**C4B63_2g311 (Uncharacterized protein), Trypanosoma cruzi [A0A2V2W4P0]**

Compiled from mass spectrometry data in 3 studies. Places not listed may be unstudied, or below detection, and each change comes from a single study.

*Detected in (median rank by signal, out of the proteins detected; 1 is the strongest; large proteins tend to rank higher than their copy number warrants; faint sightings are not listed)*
* trypomastigotes  #740 of 2300 (1 study)
* cultured cells  #940 of 3200 (1 study)
* cultured cells (Trypanosoma cruzi with Rattus norvegicus)  #1200 of 3100 (1 study)

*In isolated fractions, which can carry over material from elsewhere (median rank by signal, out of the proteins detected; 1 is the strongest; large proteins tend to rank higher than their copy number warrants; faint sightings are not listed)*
* cultured cells, soluble fraction  #430 of 2000 (1 study)

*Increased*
* cell-derived trypomastigotes vs epimastigotes, in Trypanosoma cruzi Sylvio X10 cell culture-derived trypomastigotes from infected H9-C2 cardiomyocyte cultures vs Trypanosoma cruzi Sylvio X10 epimastigotes from axenic culture: 1.6-fold (n=4)

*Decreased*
* metacyclic trypomastigotes vs epimastigotes, in Trypanosoma cruzi Sylvio X10 metacyclic trypomastigotes purified from culture vs Trypanosoma cruzi Sylvio X10 epimastigotes from axenic culture: 2.5-fold (n=4)